Candida albicans ENP2 (Ribosome biosynthesis protein) [A0A1D8PRE8]

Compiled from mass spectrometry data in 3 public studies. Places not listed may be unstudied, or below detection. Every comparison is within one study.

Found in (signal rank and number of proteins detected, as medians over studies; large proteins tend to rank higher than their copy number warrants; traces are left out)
- cultured cells: no. 1800 of 3800 (2 studies, 1500 to 2100)
- bone marrow-derived macrophages (Mus musculus with Candida albicans): no. 5800 of 9300 (1 study)

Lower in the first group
- Lee medium vs YNB minimal medium, in Candida albicans SC5314 cells: 3.1x (n=4)